# pctp – Phosphatidylcholine transfer protein in Danio rerio [B3DIL4]

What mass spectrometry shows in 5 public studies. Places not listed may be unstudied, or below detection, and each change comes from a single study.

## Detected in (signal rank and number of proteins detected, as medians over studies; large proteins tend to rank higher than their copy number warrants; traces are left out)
  PAC2 cells; #1800 of 6400 (1 study)
  liver; #2800 of 5200 (1 study)
  sperm; #2700 of 4700 (1 study)
  larva; #3200 of 6000 (1 study)
  larval trunk; #3900 of 5700 (1 study)

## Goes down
  zebrafish PAC2 embryonic cell line cultured cells; day 14 (stationary phase) vs day 8 (exponential phase): 1.9× (n=4)
  zebrafish PAC2 embryonic cell line cultured cells; day 28 (late stationary phase) vs day 4 (early exponential phase): 2.2× (n=3)
  zebrafish PAC2 embryonic cell line cultured cells; day 18 (early stationary phase) vs day 7 (mid-exponential phase): 1.5× (n=3)